Ubiquinone biosynthesis O-methyltransferase (ubiG) in Pseudomonas aeruginosa [Q9HZ63]

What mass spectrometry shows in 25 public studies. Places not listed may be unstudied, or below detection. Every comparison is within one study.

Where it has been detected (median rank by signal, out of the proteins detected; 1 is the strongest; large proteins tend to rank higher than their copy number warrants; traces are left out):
cultured cells  #640 of 2600 (20 studies, middle half 540 to 820)
intracellular in epithelial cells (Pseudomonas aeruginosa with Homo sapiens)  #1200 of 4200 (1 study)
cultured cells (Pseudomonas aeruginosa with Pseudomonas phage phiKZ)  #1300 of 3000 (2 studies, 730 to 1800)
cultured cells (Pseudomonas aeruginosa with Pseudomonas phage WCHPA-P1)  #1800 of 3400 (1 study)

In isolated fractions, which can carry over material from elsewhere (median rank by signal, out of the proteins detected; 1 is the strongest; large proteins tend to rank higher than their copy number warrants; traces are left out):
cultured cells, extracellular vesicles  #290 of 1800 (1 study)
cultured cells, membranes  #440 of 3600 (1 study)
cultured cells, soluble fraction  #430 of 2200 (1 study)

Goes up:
Pseudomonas aeruginosa clinical isolate LESB58 grown in cation-adjusted Mueller-Hinton broth | carbenicillin (4 h) vs untreated 4 h control | 1.8-fold (n=4)

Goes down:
Pseudomonas aeruginosa cultured in LB medium to early stationary phase | oxaborole-resistant mutant 11 vs wild type | 1.5-fold (n=4)
Pseudomonas aeruginosa UCBPP-PA14 cells in MOPS minimal medium | nutrient-replete growth vs 48 h nitrogen starvation | 1.6-fold (n=4)
Pseudomonas aeruginosa PAO1 cells | 10 µM D3 vs DMSO | 1.5-fold (n=4)